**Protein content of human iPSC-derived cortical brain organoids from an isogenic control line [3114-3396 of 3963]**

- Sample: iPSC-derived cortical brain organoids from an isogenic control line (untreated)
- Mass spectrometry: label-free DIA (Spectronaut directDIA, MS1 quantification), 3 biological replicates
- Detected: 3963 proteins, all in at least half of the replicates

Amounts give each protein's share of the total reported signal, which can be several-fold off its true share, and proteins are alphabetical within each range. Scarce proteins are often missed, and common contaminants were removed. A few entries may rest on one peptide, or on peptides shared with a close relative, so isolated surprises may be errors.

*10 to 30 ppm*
Symbol	Protein
A1BG	Alpha-1B-glycoprotein
AARS2	Alanine--tRNA ligase, mitochondrial
ACTR3B	Actin-related protein 3B
ACYP2	Acylphosphatase-2
ADGRL3	Adhesion G protein-coupled receptor L3
AGAP3	Arf-GAP with GTPase, ANK repeat and PH domain-containing protein 3
AKAP9	A-kinase anchor protein 9
ALG10/ALG10B	Dol-P-Glc:Glc(2)Man(9)GlcNAc(2)-PP-Dol alpha-1,2-glucosyltransferase
ANKRD13D/ANKRD13A	Ankyrin repeat domain-containing protein 13D
ANKRD17	Ankyrin repeat domain-containing protein 17
APBA1	Amyloid-beta A4 precursor protein-binding family A member 1
ARFIP2	Arfaptin-2
ARHGAP21	Rho GTPase-activating protein 21
ARHGEF9/SPATA13/ARHGEF4	Rho guanine nucleotide exchange factor 9
ARIH2	E3 ubiquitin-protein ligase ARIH2
ASCC1	Activating signal cointegrator 1 complex subunit 1
ASCC3	Activating signal cointegrator 1 complex subunit 3
ASH2L	Set1/Ash2 histone methyltransferase complex subunit ASH2
ATP8A1	Phospholipid-transporting ATPase IA
B3GALT1	Beta-1,3-galactosyltransferase 1
BCL2L13	Bcl-2-like protein 13
BCO1	Beta,beta-carotene 15,15'-dioxygenase
BORCS7	BLOC-1-related complex subunit 7
BRD3	Bromodomain-containing protein 3
BRI3BP	BRI3-binding protein
BRSK1	Serine/threonine-protein kinase BRSK1
BRSK2	Serine/threonine-protein kinase BRSK2
CALD1	Caldesmon
CAMKK2	Calcium/calmodulin-dependent protein kinase kinase 2
CAMLG	Guided entry of tail-anchored proteins factor CAMLG
CASTOR2	Cytosolic arginine sensor for mTORC1 subunit 2
CCDC124	Coiled-coil domain-containing protein 124
CCDC6	Coiled-coil domain-containing protein 6
CCDC80	Coiled-coil domain-containing protein 80
CCZ1B/CCZ1	Vacuolar fusion protein CCZ1 homolog B
CD82	CD82 antigen
CDK16	Cyclin-dependent kinase 16
CELSR2	Cadherin EGF LAG seven-pass G-type receptor 2
CERS4	Ceramide synthase 4
CES2	Cocaine esterase
CHAMP1	Chromosome alignment-maintaining phosphoprotein 1
CHD9	Chromodomain-helicase-DNA-binding protein 9
CHRDL1	Chordin-like protein 1
CIAO1	Probable cytosolic iron-sulfur protein assembly protein CIAO1
CMTR1	Cap-specific mRNA (nucleoside-2'-O-)-methyltransferase 1
CNIH2	Protein cornichon homolog 2
CNOT7	CCR4-NOT transcription complex subunit 7
CNTNAP4	Contactin-associated protein-like 4
COG4	Conserved oligomeric Golgi complex subunit 4
COG7	Conserved oligomeric Golgi complex subunit 7
COL18A1	Collagen alpha-1(XVIII) chain
CPT1C	Palmitoyl thioesterase CPT1C
CRACD	Capping protein-inhibiting regulator of actin dynamics
CRTAP	Cartilage-associated protein
CRYM	Ketimine reductase mu-crystallin
CSTF2	Cleavage stimulation factor subunit 2
CSTF2T	Cleavage stimulation factor subunit 2 tau variant
CTNND2	Catenin delta-2
CUL4A	Cullin-4A
CWF19L1	CWF19-like protein 1
CYBC1	Cytochrome b-245 chaperone 1
DDX27	Probable ATP-dependent RNA helicase DDX27
DDX54	ATP-dependent RNA helicase DDX54
DHTKD1	2-oxoadipate dehydrogenase complex component E1
DHX38	Pre-mRNA-splicing factor ATP-dependent RNA helicase PRP16
DIMT1	Dimethyladenosine transferase
DMXL2	DmX-like protein 2
DOCK4	Dedicator of cytokinesis protein 4
DOHH	Deoxyhypusine hydroxylase
DPH1	2-(3-amino-3-carboxypropyl)histidine synthase subunit 1
DPY19L3	Protein C-mannosyl-transferase DPY19L3
DST	Dystonin
DTX3	Probable E3 ubiquitin-protein ligase DTX3
DYNLT3	Dynein light chain Tctex-type 3
EDC3	Enhancer of mRNA-decapping protein 3
EEFSEC	Selenocysteine-specific elongation factor
ELMOD2	ELMO domain-containing protein 2
EML1	Echinoderm microtubule-associated protein-like 1
ENGASE	Cytosolic endo-beta-N-acetylglucosaminidase
EXOSC4	Exosome complex component RRP41
FAM120A	Constitutive coactivator of PPAR-gamma-like protein 1
FAM171A2	Protein FAM171A2
FAM3C	Protein FAM3C
FBXO2	F-box only protein 2
FBXO25	F-box only protein 25
FBXO7	F-box only protein 7
FIP1L1	Pre-mRNA 3'-end-processing factor FIP1
FKBP9	Peptidyl-prolyl cis-trans isomerase FKBP9
FLNC	Filamin-C
FNDC3A	Fibronectin type-III domain-containing protein 3A
FRMD4A	FERM domain-containing protein 4A
GAN	Gigaxonin
GEMIN4	Gem-associated protein 4
GET4	Golgi to ER traffic protein 4 homolog
GID8	Glucose-induced degradation protein 8 homolog
GIGYF2	GRB10-interacting GYF protein 2
GIPC1	PDZ domain-containing protein GIPC1
GMPPA	Mannose-1-phosphate guanylyltransferase regulatory subunit alpha
GNG4	Guanine nucleotide-binding protein G(I)/G(S)/G(O) subunit gamma-4
GOLGA3	Golgin subfamily A member 3
GPAT4	Glycerol-3-phosphate acyltransferase 4
GPKOW	G-patch domain and KOW motifs-containing protein
GPNMB	Transmembrane glycoprotein NMB
GTF2B	Transcription initiation factor IIB
GTF3C2	General transcription factor 3C polypeptide 2
GTF3C4	General transcription factor 3C polypeptide 4
H1-2	Histone H1.2
H3C15	Histone H3.2
HDDC2	5'-deoxynucleotidase HDDC2
HECTD3	E3 ubiquitin-protein ligase HECTD3
HGH1	Protein HGH1 homolog
HPCAL4	Hippocalcin-like protein 4
HSD17B8	(3R)-3-hydroxyacyl-CoA dehydrogenase
IAH1	Isoamyl acetate-hydrolyzing esterase 1 homolog
IGFL1	Insulin growth factor-like family member 1
IGSF21	Immunoglobulin superfamily member 21
IMPACT	Protein IMPACT
IPO8	Importin-8
JAM2	Junctional adhesion molecule B
JMJD6	Bifunctional arginine demethylase and lysyl-hydroxylase JMJD6
KDM3B	Lysine-specific demethylase 3B
KDM4B	Lysine-specific demethylase 4B
KIF1B	Kinesin-like protein KIF1B
KRT19	Keratin, type I cytoskeletal 19
LACTB2	Endoribonuclease LACTB2
LETMD1	LETM1 domain-containing protein 1
LIN28A	Protein lin-28 homolog A
LINGO1	Leucine-rich repeat and immunoglobulin-like domain-containing nogo receptor-interacting protein 1
LPP	Lipoma-preferred partner
LTBP1	Latent-transforming growth factor beta-binding protein 1
LYRM7	Complex III assembly factor LYRM7
M6PR	Cation-dependent mannose-6-phosphate receptor
MAGED4	Melanoma-associated antigen D4
MAIP1	m-AAA protease-interacting protein 1, mitochondrial
MANBA	Beta-mannosidase
MAPK7	Mitogen-activated protein kinase 7
MAPK8	Mitogen-activated protein kinase 8
MARCKSL1	MARCKS-related protein
MBD1	Methyl-CpG-binding domain protein 1
MBLAC2	Acyl-coenzyme A thioesterase MBLAC2
MECR	Enoyl-[acyl-carrier-protein] reductase, mitochondrial
METTL3	N(6)-adenosine-methyltransferase catalytic subunit METTL3
MON2	Protein MON2 homolog
MORC2	ATPase MORC2
MRC2	C-type mannose receptor 2
MRPL19	Large ribosomal subunit protein bL19m
MRPL3	Large ribosomal subunit protein uL3m
MRPL41	Large ribosomal subunit protein mL41
MRPL9	Large ribosomal subunit protein bL9m
MRPS16	Small ribosomal subunit protein bS16m
MRPS30	Large ribosomal subunit protein mL65
MRPS9	Small ribosomal subunit protein uS9m
MSANTD2	Myb/SANT-like DNA-binding domain-containing protein 2
MTSS2	Protein MTSS 2
NCAPG	Condensin complex subunit 3
NDC1	Nucleoporin NDC1
NDUFA11	NADH dehydrogenase [ubiquinone] 1 alpha subcomplex subunit 11
NDUFA8	NADH dehydrogenase [ubiquinone] 1 alpha subcomplex subunit 8
NDUFAF2	NADH dehydrogenase [ubiquinone] 1 alpha subcomplex assembly factor 2
NDUFV2	NADH dehydrogenase [ubiquinone] flavoprotein 2, mitochondrial
NGDN	Neuroguidin
NIPA1	Magnesium transporter NIPA1
NIPBL	Nipped-B-like protein
NLGN3	Neuroligin-3
NME3	Nucleoside diphosphate kinase 3
NMT1	Glycylpeptide N-tetradecanoyltransferase 1
NOC3L	Nucleolar complex protein 3 homolog
NOL6	Nucleolar protein 6
NOP10	H/ACA ribonucleoprotein complex subunit 3
NOSIP	Nitric oxide synthase-interacting protein
NOTCH3	Neurogenic locus notch homolog protein 3
NRBP2	Nuclear receptor-binding protein 2
NUP35	Nucleoporin NUP35
NXF1	Nuclear RNA export factor 1
OPHN1	Oligophrenin-1
OR10J4	Olfactory receptor 10J4
OR3A1	Olfactory receptor 3A1
ORC4	Origin recognition complex subunit 4
OSBPL1A	Oxysterol-binding protein-related protein 1
PAAF1	Proteasomal ATPase-associated factor 1
PAFAH2	Platelet-activating factor acetylhydrolase 2, cytoplasmic
PAXX	Protein PAXX
PBLD	Phenazine biosynthesis-like domain-containing protein
PDCD11	Protein RRP5 homolog
PDF	Peptide deformylase, mitochondrial
PI4K2A	Phosphatidylinositol 4-kinase type 2-alpha
PKN1	Serine/threonine-protein kinase N1
PLOD2	Procollagen-lysine,2-oxoglutarate 5-dioxygenase 2
PLXNB1	Plexin-B1
POLB	DNA polymerase beta
POLR2C	DNA-directed RNA polymerase II subunit RPB3
POLR2H	DNA-directed RNA polymerases I, II, and III subunit RPABC3
PPP6R2	Serine/threonine-protein phosphatase 6 regulatory subunit 2
PRPF3	U4/U6 small nuclear ribonucleoprotein Prp3
PRRC1	Protein PRRC1
PSMG1	Proteasome assembly chaperone 1
PTDSS1	Phosphatidylserine synthase 1
PUM2	Pumilio homolog 2
PXDN	Peroxidasin homolog
PXMP2	Peroxisomal membrane protein 2
QRICH1	Transcriptional regulator QRICH1
QTRT2	Queuine tRNA-ribosyltransferase accessory subunit 2
RABGAP1L	Rab GTPase-activating protein 1-like
RABL6	Rab-like protein 6
RALGAPA1	Ral GTPase-activating protein subunit alpha-1
RANBP9	Ran-binding protein 9
RASA1	Ras GTPase-activating protein 1
RASA4B/RASA4	Ras GTPase-activating protein 4B
RAVER1	Ribonucleoprotein PTB-binding 1
RBM22	Pre-mRNA-splicing factor RBM22
RBPJ	Recombining binding protein suppressor of hairless
RBX1	E3 ubiquitin-protein ligase RBX1
RCOR2	REST corepressor 2
RDH14	Retinol dehydrogenase 14
REPS1	RalBP1-associated Eps domain-containing protein 1
RFC2	Replication factor C subunit 2
RFC3	Replication factor C subunit 3
RFC5	Replication factor C subunit 5
RFX3	Transcription factor RFX3
RHOG	Rho-related GTP-binding protein RhoG
RNF214	RING finger protein 214
RPL36AL	Ribosomal protein eL42-like
RPS4Y1	Small ribosomal subunit protein eS4, Y isoform 1
RPS6KB1	Ribosomal protein S6 kinase beta-1
RRAS	Ras-related protein R-Ras
RRP1B	Ribosomal RNA processing protein 1 homolog B
RSRC2	Arginine/serine-rich coiled-coil protein 2
RUFY2	RUN and FYVE domain-containing protein 2
SART1	U4/U6.U5 tri-snRNP-associated protein 1
SCD	Stearoyl-CoA desaturase
SCFD2	Sec1 family domain-containing protein 2
SESN2	Sestrin-2
SF3B5	Splicing factor 3B subunit 5
SFRP2	Secreted frizzled-related protein 2
SH2B1	SH2B adapter protein 1
SHPK	Sedoheptulokinase
SIRT3	NAD-dependent protein deacetylase sirtuin-3, mitochondrial
SLC25A46	Mitochondrial outer membrane protein SLC25A46
SLC27A4	Long-chain fatty acid transport protein 4
SMARCD1	SWI/SNF-related matrix-associated actin-dependent regulator of chromatin subfamily D member 1
SMARCD3	SWI/SNF-related matrix-associated actin-dependent regulator of chromatin subfamily D member 3
SNTB1	Beta-1-syntrophin
SRPK1	SRSF protein kinase 1
ST6GALNAC5	Alpha-N-acetylgalactosaminide alpha-2,6-sialyltransferase 5
STRIP1	Striatin-interacting protein 1
STX17	Syntaxin-17
SURF1	Surfeit locus protein 1
SYT11	Synaptotagmin-11
TBC1D9B	TBC1 domain family member 9B
TBCC	Tubulin-specific chaperone C
TBK1	Serine/threonine-protein kinase TBK1
TBL1X/TBL1Y/TBL1XR1	F-box-like/WD repeat-containing protein TBL1X
THOC3	THO complex subunit 3
THOC5	THO complex subunit 5
TLN2	Talin-2
TMEM9	Proton-transporting V-type ATPase complex assembly regulator TMEM9
TMTC4	Protein O-mannosyl-transferase TMTC4
TNIK	TRAF2 and NCK-interacting protein kinase
TOR2A	Torsin-2A
TSPAN14	Tetraspanin-14
TTC38	Tetratricopeptide repeat protein 38
UBAC1	Ubiquitin-associated domain-containing protein 1
UBXN6	UBX domain-containing protein 6
UFSP2	Ufm1-specific protease 2
USP15	Ubiquitin carboxyl-terminal hydrolase 15
UTP15	U3 small nucleolar RNA-associated protein 15 homolog
VIPAS39	Spermatogenesis-defective protein 39 homolog
VTI1B	Vesicle transport through interaction with t-SNAREs homolog 1B
WASF3	Actin-binding protein WASF3
WASHC4	WASH complex subunit 4
WASHC5	WASH complex subunit 5
WBP2	WW domain-binding protein 2
WDR13	WD repeat-containing protein 13
WDR91	WD repeat-containing protein 91
YIPF5	Protein YIPF5
ZC3H15	Zinc finger CCCH domain-containing protein 15
ZDHHC17	Palmitoyltransferase ZDHHC17
ZMYM2	Zinc finger MYM-type protein 2
ZMYM3	Zinc finger MYM-type protein 3
ZNF219	Zinc finger protein 219
ZNF346	Zinc finger protein 346
ZNF579	Zinc finger protein 579
ZNF674	Zinc finger protein 674